Danio rerio Cytochrome P450, family 2, subfamily V, polypeptide 1 (cyp2v1) [Q66I26]

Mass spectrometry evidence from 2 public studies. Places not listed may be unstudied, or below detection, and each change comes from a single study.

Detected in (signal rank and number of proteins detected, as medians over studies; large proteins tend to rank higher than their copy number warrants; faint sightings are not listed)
liver | #3400 of 5200 (1 study)

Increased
zebrafish PAC2 embryonic cell line cultured cells; day 28 (late stationary phase) vs day 4 (early exponential phase): 1.6x (n=3)
zebrafish PAC2 embryonic cell line cultured cells; day 18 (early stationary phase) vs day 7 (mid-exponential phase): 1.9x (n=3)